== vir-1 – FI07211p in Drosophila melanogaster [Q0E8R1] ==

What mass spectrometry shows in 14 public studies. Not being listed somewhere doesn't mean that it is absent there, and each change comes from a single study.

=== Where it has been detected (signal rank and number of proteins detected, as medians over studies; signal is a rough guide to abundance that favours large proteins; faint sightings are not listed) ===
• whole body; no. 620 of 3100 (3 studies, 570 to 1700)
• head; no. 1200 of 5300 (3 studies, 420 to 2100)
• testis; no. 1300 of 5700 (1 study)
• female reproductive tract; no. 760 of 1700 (1 study)
• flight muscle; no. 1200 of 2200 (1 study)
• prepupa; no. 2300 of 6900 (1 study)
• larva; no. 2500 of 5100 (2 studies, 2200 to 2800)

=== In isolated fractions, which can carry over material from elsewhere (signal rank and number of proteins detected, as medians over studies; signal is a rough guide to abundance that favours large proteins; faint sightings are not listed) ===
• S2 cells, lipid droplets; no. 1200 of 4100 (1 study)

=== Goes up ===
• indirect flight muscles of adult Drosophila melanogaster; salm knockdown vs wild type: 4.2× (n=2)
• whole third instar Drosophila melanogaster larvae; POLγ exonuclease-deficient mtDNA mutator vs tamas wild-type control: 2.1× (n=4)

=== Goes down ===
• whole third instar Drosophila melanogaster larvae; heterozygous dilp1 mutation vs mtDNA mutator alone: 1.7× (n=4)

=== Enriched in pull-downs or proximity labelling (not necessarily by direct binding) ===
• biotinylated proteins pulled down from larval hemolymph of Drosophila melanogaster expressing a biotin ligase in the fat body; Golgi Mgat2-TurboID vs lacZ control without TurboID: 110× (n=3)
• biotinylated proteins pulled down from larval hemolymph of Drosophila melanogaster expressing a biotin ligase in the fat body; Golgi Mgat2-TurboID vs cytosolic V5-TurboID: 92× (n=3)
• biotinylated proteins pulled down from larval hemolymph of Drosophila melanogaster expressing a biotin ligase in the fat body; ER BirA*G3-ER vs lacZ control without TurboID: 120× (n=3)
• anti-V5 pull-downs from Drosophila melanogaster S2 cells; V5-Sting pull-down vs EGFP control: 5.5× (n=6)